Ileocecal junction proteome of elderly versus juvenile female rhesus macaques

Tissue from the ileocecal junction was collected from elderly female rhesus macaques (23 to 27 years) and juveniles (about 3 years). The comparison is part of a study of aging across many organs. Proteins were quantified label-free by data-independent acquisition.

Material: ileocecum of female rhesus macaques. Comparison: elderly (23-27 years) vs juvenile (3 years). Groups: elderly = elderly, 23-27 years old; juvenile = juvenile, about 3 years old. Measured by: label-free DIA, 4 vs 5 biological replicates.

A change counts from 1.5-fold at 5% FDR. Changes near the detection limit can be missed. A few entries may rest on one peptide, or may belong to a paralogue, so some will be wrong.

Of 5466 proteins tested, 1 was higher and none lower in “elderly” than in “juvenile”.

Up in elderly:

| gene | protein name | fold | consistent replicates |
| --- | --- | --- | --- |
| APCS | Pentraxin family member | 11-fold | 4/4 |

Serum amyloid P component (APCS), a plasma pentraxin that binds elastic fibres and amyloid and builds up in connective tissue with age, is about 10-fold higher in the elderly animals. Because it also circulates in blood, part of the signal may reflect blood or plasma in the tissue.